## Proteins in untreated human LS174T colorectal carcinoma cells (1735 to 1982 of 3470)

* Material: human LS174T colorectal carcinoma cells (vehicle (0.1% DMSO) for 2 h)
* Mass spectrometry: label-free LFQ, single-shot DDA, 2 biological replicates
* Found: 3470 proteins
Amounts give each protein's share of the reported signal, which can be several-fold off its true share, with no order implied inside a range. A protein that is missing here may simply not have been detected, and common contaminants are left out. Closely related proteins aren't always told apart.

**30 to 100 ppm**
Aladin (AAAS) [Q9NRG9]; L-aminoadipate-semialdehyde dehydrogenase-phosphopantetheinyl transferase (AASDHPPT) [Q9NRN7]; Abl interactor 1 (ABI1) [Q8IZP0]; Peroxisomal acyl-coenzyme A oxidase 1 (ACOX1) [Q15067]; Medium-chain acyl-CoA ligase ACSF2, mitochondrial (ACSF2) [Q96CM8]; Acetyl-coenzyme A synthetase, cytoplasmic (ACSS2) [Q9NR19]; Alpha-adducin (ADD1) [P35611]; Adipose-secreted signaling protein (ADISSP) [Q9GZN8]; Activity-dependent neuroprotector homeobox protein (ADNP) [Q9H2P0]; Arf-GAP domain and FG repeat-containing protein 1 (AGFG1) [P52594].
Aldehyde dehydrogenase family 3 member A2 (ALDH3A2) [P51648]; Anaphase-promoting complex subunit 7 (ANAPC7) [Q9UJX3]; AP-3 complex subunit mu-1 (AP3M1) [Q9Y2T2]; Methylthioribulose-1-phosphate dehydratase (APIP) [Q96GX9]; Adipocyte plasma membrane-associated protein (APMAP) [Q9HDC9]; DCC-interacting protein 13-alpha (APPL1) [Q9UKG1]; ADP-ribosylation factor-like protein 3 (ARL3) [P36405]; Argininosuccinate lyase (ASL) [P04424]; Ubiquitin-like-conjugating enzyme ATG3 (ATG3) [Q9NT62]; Ataxin-2 (ATXN2) [Q99700].
BAG family molecular chaperone regulator 3 (BAG3) [O95817]; Protein BUD31 homolog (BUD31) [P41223]; Carbonic anhydrase 2 (CA2) [P00918]; Calcium/calmodulin-dependent protein kinase type II subunit delta (CAMK2D) [Q13557]; Caspase-6 (CASP6) [P55212]; Chromobox protein homolog 1 (CBX1) [P83916]; Coiled-coil and C2 domain-containing protein 1A (CC2D1A) [Q6P1N0]; Copper chaperone for superoxide dismutase (CCS) [O14618]; Serine/threonine-protein kinase MRCK beta (CDC42BPB) [Q9Y5S2]; CDK5 regulatory subunit-associated protein 3 (CDK5RAP3) [Q96JB5].
Centromere protein V (CENPV) [Q7Z7K6]; Chromatin assembly factor 1 subunit B (CHAF1B) [Q13112]; Mitochondrial intermembrane space import and assembly protein 40 (CHCHD4) [Q8N4Q1]; Cyclin-dependent kinases regulatory subunit 1 (CKS1B) [P61024]; Cyclin-dependent kinases regulatory subunit 2 (CKS2) [P33552]; Chloride intracellular channel protein 4 (CLIC4) [Q9Y696]; Calponin-3 (CNN3) [Q15417]; 2',3'-cyclic-nucleotide 3'-phosphodiesterase (CNP) [P09543]; Procollagen galactosyltransferase 1 (COLGALT1) [Q8NBJ5]; Cleavage and polyadenylation specificity factor subunit 1 (CPSF1) [Q10570].
Protein disulfide isomerase CRELD2 (CRELD2) [Q6UXH1]; Adapter molecule crk (CRK) [P46108]; Casein kinase I isoform alpha (CSNK1A1) [P48729]; Cleavage stimulation factor subunit 3 (CSTF3) [Q12996]; Beta-catenin-like protein 1 (CTNNBL1) [Q8WYA6]; Lysosomal protective protein (CTSA) [P10619]; CWF19-like protein 1 (CWF19L1) [Q69YN2]; Small ribosomal subunit protein mS29 (DAP3) [P51398]; DDB1- and CUL4-associated factor 13 (DCAF13) [Q9NV06]; DDB1- and CUL4-associated factor 7 (DCAF7) [P61962].
Dynactin subunit 4 (DCTN4) [Q9UJW0]; DCN1-like protein 5 (DCUN1D5) [Q9BTE7]; Protein DDI1 homolog 2 (DDI2) [Q5TDH0]; 7-dehydrocholesterol reductase (DHCR7) [Q9UBM7]; Diablo IAP-binding mitochondrial protein (DIABLO) [Q9NR28]; Disks large homolog 1 (DLG1) [Q12959]; DnaJ homolog subfamily A member 3, mitochondrial (DNAJA3) [Q96EY1]; Protein dpy-30 homolog (DPY30) [Q9C005]; EH domain-containing protein 4 (EHD4) [Q9H223]; Translation initiation factor eIF2B subunit alpha (EIF2B1) [Q14232].
Translation initiation factor eIF2B subunit beta (EIF2B2) [P49770]; Elongator complex protein 2 (ELP2) [Q6IA86]; ER membrane protein complex subunit 2 (EMC2) [Q15006]; Transcription and mRNA export factor ENY2 (ENY2) [Q9NPA8]; Endoplasmic reticulum-Golgi intermediate compartment protein 1 (ERGIC1) [Q969X5]; Exosome complex component 10 (EXOSC10) [Q01780]; Exosome complex component RRP40 (EXOSC3) [Q9NQT5]; Exosome complex component MTR3 (EXOSC6) [Q5RKV6]; Exosome complex component RRP43 (EXOSC8) [Q96B26]; Exosome complex component RRP45 (EXOSC9) [Q06265].
Junctional adhesion molecule A (F11R) [Q9Y624]; Protein FAM50A (FAM50A) [Q14320]; Protein FAM98A (FAM98A) [Q8NCA5]; FAST kinase domain-containing protein 2, mitochondrial (FASTKD2) [Q9NYY8]; NADPH:adrenodoxin oxidoreductase, mitochondrial (FDXR) [P22570]; Peptidyl-prolyl cis-trans isomerase FKBP9 (FKBP9) [O95302]; Galactokinase (GALK1) [P51570]; 1,4-alpha-glucan-branching enzyme (GBE1) [Q04446]; Golgi-specific brefeldin A-resistance guanine nucleotide exchange factor 1 (GBF1) [Q92538]; Glutaryl-CoA dehydrogenase, mitochondrial (GCDH) [Q92947].
Glutamate--cysteine ligase regulatory subunit (GCLM) [P48507]; Glutaredoxin-related protein 5, mitochondrial (GLRX5) [Q86SX6]; Mannose-1-phosphate guanylyltransferase regulatory subunit alpha (GMPPA) [Q96IJ6]; GMP reductase 2 (GMPR2) [Q9P2T1]; Guanine nucleotide-binding protein-like 1 (GNL1) [P36915]; Gephyrin (GPHN) [Q9NQX3]; Glutathione peroxidase 1 (GPX1) [P07203]; Glycogen synthase kinase-3 beta (GSK3B) [P49841]; Holocytochrome c-type synthase (HCCS) [P53701]; 5'-deoxynucleotidase HDDC2 (HDDC2) [Q7Z4H3].
Lymphoid-specific helicase (HELLS) [Q9NRZ9]; Protein HEXIM1 (HEXIM1) [O94992]; Protein HGH1 homolog (HGH1) [Q9BTY7]; Heme oxygenase 2 (HMOX2) [P30519]; Heterogeneous nuclear ribonucleoprotein L-like (HNRNPLL) [Q8WVV9]; Heat shock factor-binding protein 1 (HSBP1) [O75506]; Estradiol 17-beta-dehydrogenase 11 (HSD17B11) [Q8NBQ5]; Very-long-chain 3-oxoacyl-CoA reductase (HSD17B12) [Q53GQ0]; Heat shock 70 kDa protein 14 (HSPA14) [Q0VDF9]; Immunoglobulin-binding protein 1 (IGBP1) [P78318].
Interleukin-18 (IL18) [Q14116]; Importin-8 (IPO8) [O15397]; IST1 homolog (IST1) [P53990]; Integrin alpha-2 (ITGA2) [P17301]; Lysine-specific demethylase 3B (KDM3B) [Q7LBC6]; Kinectin (KTN1) [Q86UP2]; Ragulator complex protein LAMTOR1 (LAMTOR1) [Q6IAA8]; La-related protein 4 (LARP4) [Q71RC2]; Ribosomal biogenesis protein LAS1L (LAS1L) [Q9Y4W2]; Plastin-2 (LCP1) [P13796].
Protein LSM14 homolog A (LSM14A) [Q8ND56]; Cation-dependent mannose-6-phosphate receptor (M6PR) [P20645]; Microtubule-actin cross-linking factor 1, isoforms 1/2/3/4/5 (MACF1) [Q9UPN3]; ADP-ribose glycohydrolase MACROD1 (MACROD1) [Q9BQ69]; Ensconsin (MAP7) [Q14244]; Methylcrotonoyl-CoA carboxylase subunit alpha, mitochondrial (MCCC1) [Q96RQ3]; Protein MEMO1 (MEMO1) [Q9Y316]; LRP chaperone MESD (MESD) [Q14696]; Microfibrillar-associated protein 1 (MFAP1) [P55081]; Migration and invasion enhancer 1 (MIEN1) [Q9BRT3].
MMS19 nucleotide excision repair protein homolog (MMS19) [Q96T76]; Methylmalonyl-CoA mutase, mitochondrial (MMUT) [P22033]; MOB kinase activator 1A (MOB1A) [Q9H8S9]; 3-mercaptopyruvate sulfurtransferase (MPST) [P25325]; Large ribosomal subunit protein mL41 (MRPL41) [Q8IXM3]; Large ribosomal subunit protein mL44 (MRPL44) [Q9H9J2]; Small ribosomal subunit protein bS16m (MRPS16) [Q9Y3D3]; Small ribosomal subunit protein mS40 (MRPS18B) [Q9Y676]; Small ribosomal subunit protein mS27 (MRPS27) [Q92552]; Large ribosomal subunit protein mL65 (MRPS30) [Q9NP92].
Small ribosomal subunit protein mS35 (MRPS35) [P82673]; ATP synthase F(0) complex subunit 8 (MT-ATP8) [P03928]; Protein LYRIC (MTDH) [Q86UE4]; Myosin-10 (MYH10) [P35580]; Nucleus accumbens-associated protein 1 (NACC1) [Q96RE7]; Nicotinate phosphoribosyltransferase (NAPRT) [Q6XQN6]; Negative elongation factor E (NELFE) [P18615]; Protein Niban 1 (NIBAN1) [Q9BZQ8]; MKI67 FHA domain-interacting nucleolar phosphoprotein (NIFK) [Q9BYG3]; Glycylpeptide N-tetradecanoyltransferase 1 (NMT1) [P30419].
Nucleolar complex protein 4 homolog (NOC4L) [Q9BVI4]; Polynucleotide 5'-hydroxyl-kinase NOL9 (NOL9) [Q5SY16]; H/ACA ribonucleoprotein complex subunit 3 (NOP10) [Q9NPE3]; 5'(3')-deoxyribonucleotidase, cytosolic type (NT5C) [Q8TCD5]; Cancer-related nucleoside-triphosphatase (NTPCR) [Q9BSD7]; NudC domain-containing protein 1 (NUDCD1) [Q96RS6]; Nucleoporin NUP188 (NUP188) [Q5SRE5]; Nucleoporin NUP35 (NUP35) [Q8NFH5]; Nuclear pore complex protein Nup88 (NUP88) [Q99567]; OCIA domain-containing protein 1 (OCIAD1) [Q9NX40].
Opioid growth factor receptor (OGFR) [Q9NZT2]; Serine/threonine-protein kinase OSR1 (OXSR1) [O95747]; Polyadenylate-binding protein-interacting protein 1 (PAIP1) [Q9H074]; Poly(A) polymerase alpha (PAPOLA) [P51003]; Protein mono-ADP-ribosyltransferase PARP4 (PARP4) [Q9UKK3]; Protein PAT1 homolog 1 (PATL1) [Q86TB9]; PCNA-associated factor (PCLAF) [Q15004]; Prenylcysteine oxidase 1 (PCYOX1) [Q9UHG3]; Programmed cell death protein 4 (PDCD4) [Q53EL6]; Protein pelota homolog (PELO) [Q9BRX2].
Proline-, glutamic acid- and leucine-rich protein 1 (PELP1) [Q8IZL8]; Peptidyl-prolyl cis-trans isomerase NIMA-interacting 4 (PIN4) [Q9Y237]; PITH domain-containing protein 1 (PITHD1) [Q9GZP4]; Serine/threonine-protein kinase N2 (PKN2) [Q16513]; Polymerase delta-interacting protein 3 (POLDIP3) [Q9BY77]; DNA-directed RNA polymerase II subunit RPB3 (POLR2C) [P19387]; DNA-directed RNA polymerase, mitochondrial (POLRMT) [O00411]; Peptidyl-prolyl cis-trans isomerase G (PPIG) [Q13427]; Peptidyl-prolyl cis-trans isomerase-like 3 (PPIL3) [Q9H2H8]; Protein phosphatase methylesterase 1 (PPME1) [Q9Y570].
Protein phosphatase 1 regulatory subunit 14B (PPP1R14B) [Q96C90]; Protein PRRC1 (PRRC1) [Q96M27]; Tyrosine-protein phosphatase non-receptor type 23 (PTPN23) [Q9H3S7]; Pseudouridylate synthase 1 homolog (PUS1) [Q9Y606]; Periodic tryptophan protein 2 homolog (PWP2) [Q15269]; Ras-related protein Rab-35 (RAB35) [Q15286]; Ribonucleoprotein PTB-binding 1 (RAVER1) [Q8IY67]; RNA-binding protein 10 (RBM10) [P98175]; RAB11-binding protein RELCH (RELCH) [Q9P260]; Oligoribonuclease, mitochondrial (REXO2) [Q9Y3B8].
Replication factor C subunit 2 (RFC2) [P35250]; RNA-binding protein RO60 (RO60) [P10155]; Replication protein A 14 kDa subunit (RPA3) [P35244]; RNA polymerase II-associated protein 3 (RPAP3) [Q9H6T3]; Ribosome production factor 2 homolog (RPF2) [Q9H7B2]; Regulation of nuclear pre-mRNA domain-containing protein 1B (RPRD1B) [Q9NQG5]; Ribosomal RNA processing protein 1 homolog A (RRP1) [P56182]; U3 small nucleolar RNA-interacting protein 2 (RRP9) [O43818]; RNA polymerase-associated protein RTF1 homolog (RTF1) [Q92541]; Replication termination factor 2 (RTF2) [Q9BY42].
Deoxynucleoside triphosphate triphosphohydrolase SAMHD1 (SAMHD1) [Q9Y3Z3]; Small COPII coat GTPase SAR1B (SAR1B) [Q9Y6B6]; DNA-binding protein SATB2 (SATB2) [Q9UPW6]; Syntenin-1 (SDCBP) [O00560]; Protein transport protein Sec24A (SEC24A) [O95486]; Protein transport protein Sec61 subunit alpha isoform 1 (SEC61A1) [P61619]; Selenide, water dikinase 1 (SEPHS1) [P49903]; SH3 domain-binding glutamic acid-rich-like protein 2 (SH3BGRL2) [Q9UJC5]; Superkiller complex protein 8 (SKIC8) [Q9GZS3]; Neutral amino acid transporter B(0) (SLC1A5) [Q15758].
Tricarboxylate transport protein, mitochondrial (SLC25A1) [P53007]; Mitochondrial glutamate carrier 1 (SLC25A22) [Q9H936]; Kanadaptin (SLC4A1AP) [Q9BWU0]; SAFB-like transcription modulator (SLTM) [Q9NWH9]; SWI/SNF-related matrix-associated actin-dependent regulator of chromatin subfamily E member 1 (SMARCE1) [Q969G3]; Survival of motor neuron-related-splicing factor 30 (SMNDC1) [O75940]; SPATS2-like protein (SPATS2L) [Q9NUQ6]; Kunitz-type protease inhibitor 1 (SPINT1) [O43278]; Kunitz-type protease inhibitor 2 (SPINT2) [O43291]; START domain-containing protein 10 (STARD10) [Q9Y365].
Serine/threonine-protein kinase 24 (STK24) [Q9Y6E0]; Spermatid perinuclear RNA-binding protein (STRBP) [Q96SI9]; Syntaxin-binding protein 2 (STXBP2) [Q15833]; Sulfotransferase 1A4 (SULT1A4/SULT1A3) [P0DMN0]; Synaptophysin-like protein 1 (SYPL1) [Q16563]; Transforming acidic coiled-coil-containing protein 3 (TACC3) [Q9Y6A5]; Tax1-binding protein 3 (TAX1BP3) [O14907]; Tubulin-specific chaperone D (TBCD) [Q9BTW9]; Very-long-chain enoyl-CoA reductase (TECR) [Q9NZ01]; THO complex subunit 2 (THOC2) [Q8NI27].
Fructose-2,6-bisphosphatase TIGAR (TIGAR) [Q9NQ88]; Mitochondrial import inner membrane translocase subunit Tim8 A (TIMM8A) [O60220]; TRAF2 and NCK-interacting protein kinase (TNIK) [Q9UKE5]; Mitochondrial import receptor subunit TOM20 homolog (TOMM20) [Q15388]; Trafficking protein particle complex subunit 3 (TRAPPC3) [O43617]; Tripartite motif-containing protein 2 (TRIM2) [Q9C040]; Pachytene checkpoint protein 2 homolog (TRIP13) [Q15645]; Ubiquitin-like modifier-activating enzyme 6 (UBA6) [A0AVT1]; Ubiquitin-conjugating enzyme E2 C (UBE2C) [O00762]; Ubiquitin-protein ligase E3A (UBE3A) [Q05086].
Ubiquitin-like domain-containing CTD phosphatase 1 (UBLCP1) [Q8WVY7]; UDP-glucuronosyltransferase 1A1 (UGT1A1) [P22309]; Ubiquitin carboxyl-terminal hydrolase 3 (USP3) [Q9Y6I4]; U3 small nucleolar RNA-associated protein 14 homolog A (UTP14A) [Q9BVJ6]; U3 small nucleolar RNA-associated protein 4 homolog (UTP4) [Q969X6]; Vacuolar protein sorting-associated protein 4A (VPS4A) [Q9UN37]; WD repeat and HMG-box DNA-binding protein 1 (WDHD1) [O75717]; WD repeat-containing protein 74 (WDR74) [Q6RFH5]; WD repeat-containing protein 75 (WDR75) [Q8IWA0]; Tyrosine--tRNA ligase, mitochondrial (YARS2) [Q9Y2Z4].
Y-box-binding protein 2 (YBX2) [Q9Y2T7]; Tyrosine-protein kinase Yes (YES1) [P07947]; Synaptobrevin homolog YKT6 (YKT6) [O15498]; Zinc finger CCCH domain-containing protein 11A (ZC3H11A) [O75152]; Zinc finger protein-like 1 (ZFPL1) [O95159]; Cytoplasmic 60S subunit biogenesis factor ZNF622 (ZNF622) [Q969S3]; Protein ZNRD2 (ZNRD2) [O60232]; Centromere/kinetochore protein zw10 homolog (ZW10) [O43264].